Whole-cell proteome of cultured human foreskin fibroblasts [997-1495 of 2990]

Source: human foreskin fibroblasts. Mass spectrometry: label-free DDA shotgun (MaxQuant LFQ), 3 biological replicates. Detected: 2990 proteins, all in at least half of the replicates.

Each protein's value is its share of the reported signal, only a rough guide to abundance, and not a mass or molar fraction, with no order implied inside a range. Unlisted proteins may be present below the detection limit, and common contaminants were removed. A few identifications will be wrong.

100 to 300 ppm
ALDOC (Fructose-bisphosphate aldolase C); ARPC1A (Actin-related protein 2/3 complex subunit 1A); ATP5MF-PTCD1 (ATP synthase F(0) complex subunit f, mitochondrial); BTF3 (Transcription factor BTF3); CCDC47 (PAT complex subunit CCDC47); CD47 (Leukocyte surface antigen CD47); CNPY2 (Protein canopy homolog 2); COPS2 (COP9 signalosome complex subunit 2); COPS3 (COP9 signalosome complex subunit 3); COPS4 (COP9 signalosome complex subunit 4); CUL4A (Cullin-4A); DDAH1 (N(G),N(G)-dimethylarginine dimethylaminohydrolase 1); EBP (3-beta-hydroxysteroid-Delta(8),Delta(7)-isomerase); EIF5B (Eukaryotic translation initiation factor 5B); FAF2 (FAS-associated factor 2); FLOT2 (Flotillin-2); FXR1 (RNA-binding protein FXR1); GATD3 (Glutamine amidotransferase-like class 1 domain-containing protein 3, mitochondrial); H6PD (GDH/6PGL endoplasmic bifunctional protein); HLA-C (HLA class I histocompatibility antigen, C alpha chain); HNRNPH3 (Heterogeneous nuclear ribonucleoprotein H3); IDH3A (Isocitrate dehydrogenase [NAD] subunit alpha, mitochondrial); KRT8 (Keratin, type II cytoskeletal 8); MAP2K2 (Dual specificity mitogen-activated protein kinase kinase 2); MCTS1 (Malignant T-cell-amplified sequence 1); MYL1/MYL3 (Myosin light chain 1/3, skeletal muscle isoform); MYL9 (Myosin regulatory light polypeptide 9); NDUFA8 (NADH dehydrogenase [ubiquinone] 1 alpha subcomplex subunit 8); NDUFAB1 (Acyl carrier protein, mitochondrial); NSDHL (Sterol-4-alpha-carboxylate 3-dehydrogenase, decarboxylating).
NUDT5 (ADP-sugar pyrophosphatase); PAFAH1B1 (Platelet-activating factor acetylhydrolase IB subunit beta); PALM2AKAP2 (PALM2-AKAP2 fusion protein); PARP4 (Protein mono-ADP-ribosyltransferase PARP4); PITPNB (Phosphatidylinositol transfer protein beta isoform); PPP1R7 (Protein phosphatase 1 regulatory subunit 7); PREP (Prolyl endopeptidase); PSPC1 (Paraspeckle component 1); PTPA (Serine/threonine-protein phosphatase 2A activator); RANGAP1 (Ran GTPase-activating protein 1); RBM3 (RNA-binding protein 3); REXO2 (Oligoribonuclease, mitochondrial); RPS21 (Small ribosomal subunit protein eS21); RPS28 (Small ribosomal subunit protein eS28); RSU1 (Ras suppressor protein 1); SF1 (Splicing factor 1); SFXN1 (Sideroflexin-1); SNX6 (Sorting nexin-6); SUCLG1 (Succinate--CoA ligase [ADP/GDP-forming] subunit alpha, mitochondrial); SUCLG2 (Succinate--CoA ligase [GDP-forming] subunit beta, mitochondrial); TIMP1 (Metalloproteinase inhibitor 1); TRAP1 (Heat shock protein 75 kDa, mitochondrial); TRIM26 (Tripartite motif-containing protein 26); TWF1 (Twinfilin-1); U2AF1/U2AF1L4 (Splicing factor U2AF 35 kDa subunit); UBA2 (SUMO-activating enzyme subunit 2); UBQLN1 (Ubiquilin-1).

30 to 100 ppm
ABCF1 (ATP-binding cassette sub-family F member 1); ABHD14B (Putative protein-lysine deacylase ABHD14B); ACAA1 (3-ketoacyl-CoA thiolase, peroxisomal); ACADM (Medium-chain specific acyl-CoA dehydrogenase, mitochondrial); ACBD3 (Golgi resident protein GCP60); ACTL6A (Actin-like protein 6A); ADAM10 (Disintegrin and metalloproteinase domain-containing protein 10); ADI1 (Acireductone dioxygenase); ADSL (Adenylosuccinate lyase); ADSS2 (Adenylosuccinate synthetase isozyme 2); AFG3L2 (Mitochondrial inner membrane m-AAA protease component AFG3L2); AIMP2 (Aminoacyl tRNA synthase complex-interacting multifunctional protein 2); AKR1D1 (Aldo-keto reductase family 1 member D1); ALAD (Delta-aminolevulinic acid dehydratase); ALCAM (CD166 antigen); ALDH1B1 (Aldehyde dehydrogenase X, mitochondrial); ALDH6A1 (Methylmalonate-semialdehyde/malonate-semialdehyde dehydrogenase [acylating], mitochondrial); AP1G1 (AP-1 complex subunit gamma-1); AP1M1 (AP-1 complex subunit mu-1); APEH (Acylamino-acid-releasing enzyme); API5 (Apoptosis inhibitor 5); APOBEC3C (DNA dC->dU-editing enzyme APOBEC-3C); APP (Amyloid-beta precursor protein); ARF6 (ADP-ribosylation factor 6).
ARL3 (ADP-ribosylation factor-like protein 3); ARMCX3 (Armadillo repeat-containing X-linked protein 3); ARMT1 (Damage-control phosphatase ARMT1); ARPC5 (Actin-related protein 2/3 complex subunit 5); ATOX1 (Copper transport protein ATOX1); ATP5MK (ATP synthase F(0) complex subunit k, mitochondrial); ATP5PF (ATP synthase peripheral stalk subunit F6, mitochondrial); ATP6V0A1 (V-type proton ATPase 116 kDa subunit a 1); ATP6V1C1 (V-type proton ATPase subunit C 1); ATP6V1E1 (V-type proton ATPase subunit E 1); ATXN10 (Ataxin-10); BAG6 (Large proline-rich protein BAG6); BCAT2 (Branched-chain-amino-acid aminotransferase, mitochondrial); BOLA2 (BolA-like protein 2); BRIX1 (Ribosome biogenesis protein BRX1 homolog); BUB3 (Mitotic checkpoint protein BUB3); C1R (Complement C1r subcomponent); CAPRIN1 (Caprin-1); CARM1 (Histone-arginine methyltransferase CARM1); CARS1 (Cysteine--tRNA ligase, cytoplasmic); CBX3 (Chromobox protein homolog 3); CCAR2 (Cell cycle and apoptosis regulator protein 2); CD276 (CD276 antigen); CDC5L (Cell division cycle 5-like protein).
CERS2 (Ceramide synthase 2); CHCHD3 (MICOS complex subunit MIC19); CHORDC1 (Cysteine and histidine-rich domain-containing protein 1); CKAP5 (Cytoskeleton-associated protein 5); CKB (Creatine kinase B-type); CLTB (Clathrin light chain B); CMSS1 (Protein CMSS1); CNN3 (Calponin-3); COLGALT1 (Procollagen galactosyltransferase 1); COPG2 (Coatomer subunit gamma-2); COPZ1 (Coatomer subunit zeta-1); COX7A2 (Cytochrome c oxidase subunit 7A2, mitochondrial); CPOX (Oxygen-dependent coproporphyrinogen-III oxidase, mitochondrial); CPPED1 (Serine/threonine-protein phosphatase CPPED1); CPT1A (Carnitine O-palmitoyltransferase 1, liver isoform); CRAT (Carnitine O-acetyltransferase); CRK (Adapter molecule crk); CRKL (Crk-like protein); CRYZ (Quinone oxidoreductase); CSNK2B (Casein kinase II subunit beta); CTPS1 (CTP synthase 1); CTSC (Dipeptidyl peptidase 1); CTSL (Procathepsin L); CUTA (Protein CutA).
CYB5A (Cytochrome b5); CYB5B (Cytochrome b5 type B); CYB5R1 (NADH-cytochrome b5 reductase 1); CYBRD1 (Plasma membrane ascorbate-dependent reductase CYBRD1); CYC1 (Cytochrome c1, heme protein, mitochondrial); CZIB (CXXC motif containing zinc binding protein); DAB2 (Disabled homolog 2); DAD1 (Dolichyl-diphosphooligosaccharide--protein glycosyltransferase subunit DAD1); DBNL (Drebrin-like protein); DDR2 (Discoidin domain-containing receptor 2); DDX46 (Probable ATP-dependent RNA helicase DDX46); DEK (Protein DEK); DES (Desmin); DHCR7 (7-dehydrocholesterol reductase); DHRS7 (Dehydrogenase/reductase SDR family member 7); DIABLO (Diablo IAP-binding mitochondrial protein); DKC1 (H/ACA ribonucleoprotein complex subunit DKC1); DNAJB11 (DnaJ homolog subfamily B member 11); DNAJC10 (DnaJ homolog subfamily C member 10); DNAJC8 (DnaJ homolog subfamily C member 8); DNPEP (Aspartyl aminopeptidase); DPP3 (Dipeptidyl peptidase 3); DPY30 (Protein dpy-30 homolog); DUT (Deoxyuridine 5'-triphosphate nucleotidohydrolase, mitochondrial).
DYNC1LI1 (Cytoplasmic dynein 1 light intermediate chain 1); DYNC1LI2 (Cytoplasmic dynein 1 light intermediate chain 2); DYNLRB1/DYNLRB2 (Dynein light chain roadblock-type 1); DYNLT1 (Dynein light chain Tctex-type 1); ECH1 (Delta(3,5)-Delta(2,4)-dienoyl-CoA isomerase, mitochondrial); ECI1 (Enoyl-CoA delta isomerase 1, mitochondrial); ECPAS (Proteasome adapter and scaffold protein ECM29); EDC4 (Enhancer of mRNA-decapping protein 4); EDF1 (Endothelial differentiation-related factor 1); EEF1E1 (Eukaryotic translation elongation factor 1 epsilon-1); EGFR (Epidermal growth factor receptor); EIF1 (Eukaryotic translation initiation factor 1); EIF1AX/EIF1AY (Eukaryotic translation initiation factor 1A, X-chromosomal); EIF2A (Eukaryotic translation initiation factor 2A); EIF3G (Eukaryotic translation initiation factor 3 subunit G); EIF4B (Eukaryotic translation initiation factor 4B); EIF4E (Eukaryotic translation initiation factor 4E); EIF5 (Eukaryotic translation initiation factor 5); ELAVL1 (ELAV-like protein 1); ELOVL1 (Very long chain fatty acid elongase 1); EMC1 (ER membrane protein complex subunit 1); EMD (Emerin); EPB41L2 (Band 4.1-like protein 2); ERLIN1 (Erlin-1).
ESYT2 (Extended synaptotagmin-2); FADS2 (Acyl-CoA 6-desaturase); FAH (Fumarylacetoacetase); FAHD1 (Oxaloacetate tautomerase FAHD1, mitochondrial); FAHD2A/FAHD2B (Oxaloacetate tautomerase FAHD2A, mitochondrial); FAM98A (Protein FAM98A); FARP1 (FERM, ARHGEF and pleckstrin domain-containing protein 1); FARSA (Phenylalanine--tRNA ligase alpha subunit); FAU (Ubiquitin-like FUBI-ribosomal protein eS30 fusion protein); FBN1 (Fibrillin-1); FIS1 (Mitochondrial fission 1 protein); FKBP2 (Peptidyl-prolyl cis-trans isomerase FKBP2); FKBP7 (Peptidyl-prolyl cis-trans isomerase FKBP7); FKBP8 (Peptidyl-prolyl cis-trans isomerase FKBP8); FNDC3A (Fibronectin type-III domain-containing protein 3A); G3BP2 (Ras GTPase-activating protein-binding protein 2); GALNT2 (Polypeptide N-acetylgalactosaminyltransferase 2); GK/GK3 (Glycerol kinase); GLB1 (Beta-galactosidase); GLIPR2 (Golgi-associated plant pathogenesis-related protein 1); GLMP (Glycosylated lysosomal membrane protein); GLOD4; GLRX (Glutaredoxin-1); GLS (Glutaminase kidney isoform, mitochondrial).
GLUL (Glutamine synthetase); GMFB (Glia maturation factor beta); GMPS (GMP synthase [glutamine-hydrolyzing]); GNAS (Guanine nucleotide-binding protein G(s) subunit alpha isoforms short); GORASP2 (Golgi reassembly-stacking protein 2); GPAA1 (GPI-anchor transamidase component GPAA1); GPS1 (COP9 signalosome complex subunit 1); GPX1 (Glutathione peroxidase 1); GRB2 (Growth factor receptor-bound protein 2); GSS (Glutathione synthetase); GSTM3 (Glutathione S-transferase Mu 3); GYG1 (Glycogenin-1); H1-10 (Histone H1.10); HCFC1 (Host cell factor 1); HDAC1 (Histone deacetylase 1); HDHD5 (Haloacid dehalogenase-like hydrolase domain-containing 5); HEBP1 (Heme-binding protein 1); HEXA (Beta-hexosaminidase subunit alpha); HLA-B (HLA class I histocompatibility antigen, B alpha chain); HMGA2 (High mobility group protein HMGI-C); HMGCL (Hydroxymethylglutaryl-CoA lyase, mitochondrial); HMGCS1 (Hydroxymethylglutaryl-CoA synthase, cytoplasmic); HMOX1 (Heme oxygenase 1); HNRNPAB (Heterogeneous nuclear ribonucleoprotein A/B).
HPRT1 (Hypoxanthine-guanine phosphoribosyltransferase); HRAS (GTPase HRas); HSDL2 (Hydroxysteroid dehydrogenase-like protein 2); IDH3B (Isocitrate dehydrogenase [NAD] subunit beta, mitochondrial); IDH3G (Isocitrate dehydrogenase [NAD] subunit gamma, mitochondrial); IDI1 (Isopentenyl-diphosphate Delta-isomerase 1); ILVBL (2-hydroxyacyl-CoA lyase 2); IPO4 (Importin-4); IPO9 (Importin-9); IQGAP2 (Ras GTPase-activating-like protein IQGAP2); IVD (Isovaleryl-CoA dehydrogenase, mitochondrial); KLC1 (Kinesin light chain 1); KPNA3 (Importin subunit alpha-4); KRT18 (Keratin, type I cytoskeletal 18); KYAT3 (Kynurenine--oxoglutarate transaminase 3); LACTB2 (Endoribonuclease LACTB2); LAMB1 (Laminin subunit beta-1); LAMC1 (Laminin subunit gamma-1); LAMTOR3 (Ragulator complex protein LAMTOR3); LARP1 (La-related protein 1); LETM1 (Mitochondrial proton/calcium exchanger protein); LGMN (Legumain); LIMS1 (LIM and senescent cell antigen-like-containing domain protein 1); LIPA (Lysosomal acid lipase/cholesteryl ester hydrolase).
LMF1 (Lipase maturation factor 1); LMO7 (LIM domain only protein 7); LMOD1 (Leiomodin-1); LPCAT1 (Lysophosphatidylcholine acyltransferase 1); LSM4 (U6 snRNA-associated Sm-like protein LSm4); LUC7L2 (Putative RNA-binding protein Luc7-like 2); LXN (Latexin); LYPLA2 (Acyl-protein thioesterase 2); MACF1 (Microtubule actin crosslinking factor 1); MAGOHB (Protein mago nashi homolog 2); MAN2B1 (Lysosomal alpha-mannosidase); MAT2B (Methionine adenosyltransferase 2 subunit beta); MBNL1/MBNL2 (Muscleblind-like protein 1); MCU (Calcium uniporter protein, mitochondrial); ME1 (NADP-dependent malic enzyme); ME2 (NAD-dependent malic enzyme, mitochondrial); MESD (LRP chaperone MESD); METAP1 (Methionine aminopeptidase 1); METAP2 (Methionine aminopeptidase 2); MEX3D/MEX3A/MEX3B/… (RNA-binding protein MEX3D); MFGE8 (Lactadherin); MMP2 (72 kDa type IV collagenase); MMS19 (MMS19 nucleotide excision repair protein homolog); MRPL12 (Large ribosomal subunit protein bL12m).
MRPL45 (Large ribosomal subunit protein mL45); MTCH1 (Mitochondrial carrier homolog 1); MYADM (Myeloid-associated differentiation marker); MYBBP1A (Myb-binding protein 1A); MYG1 (MYG1 exonuclease); MYO1B (Unconventional myosin-Ib); MYO5A (Unconventional myosin-Va); MYO6 (Unconventional myosin-VI); NACA (Nascent polypeptide-associated complex subunit alpha); NAE1 (NEDD8-activating enzyme E1 regulatory subunit); NAT10 (RNA cytidine acetyltransferase); NCLN (BOS complex subunit NCLN); NDRG1 (Protein NDRG1); NDUFA10 (NADH dehydrogenase [ubiquinone] 1 alpha subcomplex subunit 10, mitochondrial); NDUFA13 (NADH dehydrogenase [ubiquinone] 1 alpha subcomplex subunit 13); NDUFA5 (NADH dehydrogenase [ubiquinone] 1 alpha subcomplex subunit 5); NDUFB10 (NADH dehydrogenase [ubiquinone] 1 beta subcomplex subunit 10); NDUFB4 (NADH dehydrogenase [ubiquinone] 1 beta subcomplex subunit 4); NDUFB9 (NADH dehydrogenase [ubiquinone] 1 beta subcomplex subunit 9); NDUFS2 (NADH dehydrogenase [ubiquinone] iron-sulfur protein 2, mitochondrial); NDUFV1 (NADH dehydrogenase [ubiquinone] flavoprotein 1, mitochondrial); NDUFV2 (NADH dehydrogenase [ubiquinone] flavoprotein 2, mitochondrial); NEK9 (Serine/threonine-protein kinase Nek9); NENF (Neudesin).
NIPSNAP1 (Protein NipSnap homolog 1); NIPSNAP2 (Protein NipSnap homolog 2); NIT2 (Omega-amidase NIT2); NLN (Neurolysin, mitochondrial); NSFL1C (NSFL1 cofactor p47); NUCB2 (Nucleobindin-2); NUP155 (Nuclear pore complex protein Nup155); NUP93 (Nuclear pore complex protein Nup93); OCIAD1 (OCIA domain-containing protein 1); OPA1 (Dynamin-like GTPase OPA1, mitochondrial); OSBPL8 (Oxysterol-binding protein-related protein 8); OXSR1 (Serine/threonine-protein kinase OSR1); P3H3 (Prolyl 3-hydroxylase 3); PAFAH1B2 (Platelet-activating factor acetylhydrolase IB subunit alpha2); PAFAH1B3 (Platelet-activating factor acetylhydrolase IB subunit alpha1); PAIP1 (Polyadenylate-binding protein-interacting protein 1); PAPSS2 (Bifunctional 3'-phosphoadenosine 5'-phosphosulfate synthase 2); PARVA (Alpha-parvin); PBXIP1 (Pre-B-cell leukemia transcription factor-interacting protein 1); PCOLCE (Procollagen C-endopeptidase enhancer 1); PCYT2 (Ethanolamine-phosphate cytidylyltransferase); PDAP1 (28 kDa heat- and acid-stable phosphoprotein); PDCD5 (Programmed cell death protein 5); PDCD6 (Programmed cell death protein 6).
PDGFRB (Platelet-derived growth factor receptor beta); PDLIM5 (PDZ and LIM domain protein 5); PDXK (Pyridoxal kinase); PELP1 (Proline-, glutamic acid- and leucine-rich protein 1); PFDN5 (Prefoldin subunit 5); PFKM (ATP-dependent 6-phosphofructokinase, muscle type); PGM3 (Phosphoacetylglucosamine mutase); PGM5 (Phosphoglucomutase-like protein 5); PGRMC2 (Membrane-associated progesterone receptor component 2); PICALM (Phosphatidylinositol-binding clathrin assembly protein); PLAA (Phospholipase A-2-activating protein); PLBD2 (Putative phospholipase B-like 2); PLCD1 (1-phosphatidylinositol 4,5-bisphosphate phosphodiesterase delta-1); PLXNB2 (Plexin-B2); PMPCA (Mitochondrial-processing peptidase subunit alpha); POGLUT3 (Protein O-glucosyltransferase 3); PPA2 (Inorganic pyrophosphatase 2, mitochondrial); PPM1F (Protein phosphatase 1F); PPP1R12A (Protein phosphatase 1 regulatory subunit 12A); PPP2R2A (Serine/threonine-protein phosphatase 2A 55 kDa regulatory subunit B alpha isoform); PPP2R5D (Serine/threonine-protein phosphatase 2A 56 kDa regulatory subunit delta isoform); PPP3CA (Protein phosphatase 3 catalytic subunit alpha); PPP5C (Serine/threonine-protein phosphatase 5); PRKACB (cAMP-dependent protein kinase catalytic subunit beta).
PRKAR2A (cAMP-dependent protein kinase type II-alpha regulatory subunit); PRKG1 (cGMP-dependent protein kinase 1); PRMT5 (Protein arginine N-methyltransferase 5); PRPS1 (Ribose-phosphate pyrophosphokinase 1); PRRC1 (Protein PRRC1); PSAT1 (Phosphoserine aminotransferase); PSMD10 (26S proteasome non-ATPase regulatory subunit 10); PSMD9 (26S proteasome non-ATPase regulatory subunit 9); PTGFRN (Prostaglandin F2 receptor negative regulator); PTRH2 (Peptidyl-tRNA hydrolase 2, mitochondrial); PURA (Transcriptional activator protein Pur-alpha); PXN (Paxillin); PYCR1 (Pyrroline-5-carboxylate reductase 1, mitochondrial); RAB10 (Ras-related protein Rab-10); RAB18 (Ras-related protein Rab-18); RAB34 (Ras-related protein Rab-34); RAB5B (Ras-related protein Rab-5B); RAE1 (mRNA export factor RAE1); RANBP2 (E3 SUMO-protein ligase RanBP2); RAP1GDS1 (Rap1 GTPase-GDP dissociation stimulator 1); RAP2B (Ras-related protein Rap-2b); RBM14 (RNA-binding protein 14); RBM39 (RNA-binding protein 39); RCC1 (Regulator of chromosome condensation).
RCN2 (Reticulocalbin-2); RDH11 (Retinol dehydrogenase 11); RDX (Radixin); REEP5 (Receptor expression-enhancing protein 5); RELA (Transcription factor p65); RER1 (Protein RER1); RFTN1 (Raftlin); RMDN1 (Regulator of microtubule dynamics protein 1); RNF213 (E3 ubiquitin-protein ligase RNF213); RO60 (RNA-binding protein RO60); RPL38 (Large ribosomal subunit protein eL38); RRAGA/RRAGB (Ras-related GTP-binding protein A); RRAGC/RRAGD (Ras-related GTP-binding protein C); RRAS2 (Ras-related protein R-Ras2); RUFY1 (RUN and FYVE domain-containing protein 1); SACM1L (Phosphatidylinositol-3-phosphatase SAC1); SAE1 (SUMO-activating enzyme subunit 1); SAMM50 (Sorting and assembly machinery component 50 homolog); SBDS (Ribosome maturation protein SBDS); SCCPDH (Saccharopine dehydrogenase-like oxidoreductase); SCFD1 (Sec1 family domain-containing protein 1); SDF4 (45 kDa calcium-binding protein); SDHB (Succinate dehydrogenase [ubiquinone] iron-sulfur subunit, mitochondrial); SEC11A (Signal peptidase complex catalytic subunit SEC11A).
SEC62 (Translocation protein SEC62); SEC63 (Translocation protein SEC63 homolog); SERPINB2 (Plasminogen activator inhibitor 2); SERPINE1 (Plasminogen activator inhibitor 1); SF3A3 (Splicing factor 3A subunit 3); SGSH (N-sulphoglucosamine sulphohydrolase); SH3GL1 (Endophilin-A2); SKIC8 (Superkiller complex protein 8); SKP1 (S-phase kinase-associated protein 1); SLC25A11 (Mitochondrial 2-oxoglutarate/malate carrier protein); SLC25A13 (Electrogenic aspartate/glutamate antiporter SLC25A13, mitochondrial); SLC3A2 (Amino acid transporter heavy chain SLC3A2); SLFN5 (Schlafen family member 5); SLIRP (SRA stem-loop-interacting RNA-binding protein, mitochondrial); SMAD2/SMAD3 (Mothers against decapentaplegic homolog 2); SMC3 (Structural maintenance of chromosomes protein 3); SNRNP40 (U5 small nuclear ribonucleoprotein 40 kDa protein); SNRPC (U1 small nuclear ribonucleoprotein C); SNRPE (Small nuclear ribonucleoprotein E); SNTB2 (Beta-2-syntrophin); SNX12 (Sorting nexin-12); SNX5 (Sorting nexin-5); SPCS1 (Signal peptidase complex subunit 1); SPCS2 (Signal peptidase complex subunit 2).
SPCS3 (Signal peptidase complex subunit 3); SRP54 (Signal recognition particle subunit SRP54); SRP68 (Signal recognition particle subunit SRP68); SRP72 (Signal recognition particle subunit SRP72); SRP9 (Signal recognition particle 9 kDa protein); SRPRB (Signal recognition particle receptor subunit beta); SRRT (Serrate RNA effector molecule homolog); SRSF9 (Serine/arginine-rich splicing factor 9); SSR1 (Translocon-associated protein subunit alpha); SSRP1 (FACT complex subunit SSRP1); STAT2 (Signal transducer and activator of transcription 2); STAT6 (Signal transducer and activator of transcription 6); STT3B (Dolichyl-diphosphooligosaccharide--protein glycosyltransferase subunit STT3B); STX12 (Syntaxin-12); STX4 (Syntaxin-4); STX7 (Syntaxin-7); SUCLA2 (Succinate--CoA ligase [ADP-forming] subunit beta, mitochondrial); SUGT1 (Protein SGT1 homolog); SUN2 (SUN domain-containing protein 2); SUPT16H (FACT complex subunit SPT16); SWAP70 (Switch-associated protein 70); SYNE2 (Nesprin-2); TAF15 (TATA-binding protein-associated factor 2N); TBCB (Tubulin-folding cofactor B).
TBCD (Tubulin-specific chaperone D); TCIRG1 (V-type proton ATPase 116 kDa subunit a 3); TECR (Very-long-chain enoyl-CoA reductase); TFG (Protein TFG); TGM2 (Protein-glutamine gamma-glutamyltransferase 2); THOP1 (Thimet oligopeptidase); TIMM44 (Mitochondrial import inner membrane translocase subunit TIM44); TM9SF2 (Transmembrane 9 superfamily member 2); TM9SF3 (Transmembrane 9 superfamily member 3); TMED2 (Transmembrane emp24 domain-containing protein 2); TMEM109 (Voltage-gated monoatomic cation channel TMEM109); TMEM119 (Transmembrane protein 119); TMEM33 (Transmembrane protein 33); TMOD1 (Tropomodulin-1); TMOD3 (Tropomodulin-3); TMPO (Lamina-associated polypeptide 2, isoform alpha); TMX3 (Protein disulfide-isomerase TMX3); TNKS1BP1 (182 kDa tankyrase-1-binding protein); TNPO3 (Transportin-3); TOMM40 (Mitochondrial import receptor subunit TOM40 homolog); TOR1AIP1 (Torsin-1A-interacting protein 1); TP53I3 (Quinone oxidoreductase PIG3); TPBG (Trophoblast glycoprotein); TPM3 (Tropomyosin alpha-3 chain).
TRA2B (Transformer-2 protein homolog beta); TRIOBP (TRIO and F-actin-binding protein); TRIP6 (Thyroid receptor-interacting protein 6); TSN (Translin); TSPAN6 (Tetraspanin-6); TTLL12 (Tubulin--tyrosine ligase-like protein 12); TUBB4A (Tubulin beta-4A chain); TXNDC12 (Thioredoxin domain-containing protein 12); TXNDC17 (Thioredoxin domain-containing protein 17); UBA3 (NEDD8-activating enzyme E1 catalytic subunit); UBAP2L (Ubiquitin-associated protein 2-like); UBE2D3/UBE2D2 (Ubiquitin-conjugating enzyme E2 D3); UBE2K (Ubiquitin-conjugating enzyme E2 K); UBXN1 (UBX domain-containing protein 1); UCHL3 (Ubiquitin carboxyl-terminal hydrolase isozyme L3); UFL1 (E3 UFM1-protein ligase 1); UFM1 (Ubiquitin-fold modifier 1); UNC45A (Protein unc-45 homolog A); UQCRB (Cytochrome b-c1 complex subunit 7); UQCRH (Cytochrome b-c1 complex subunit 6, mitochondrial); USP9X/USP9Y (Ubiquitin carboxyl-terminal hydrolase 9X); VAPB (Vesicle-associated membrane protein-associated protein B/C); VBP1 (Prefoldin subunit 3); VKORC1 (Vitamin K epoxide reductase complex subunit 1).
VPS18 (Vacuolar protein sorting-associated protein 18 homolog); VPS26A (Vacuolar protein sorting-associated protein 26A); VPS4B (Vacuolar protein sorting-associated protein 4B); WASHC5 (WASH complex subunit 5); WDR77 (Methylosome protein WDR77); XPNPEP1 (Xaa-Pro aminopeptidase 1); XPO7 (Exportin-7); XPOT (Exportin-T); XRN2 (5'-3' exoribonuclease 2); YBX3 (Y-box-binding protein 3).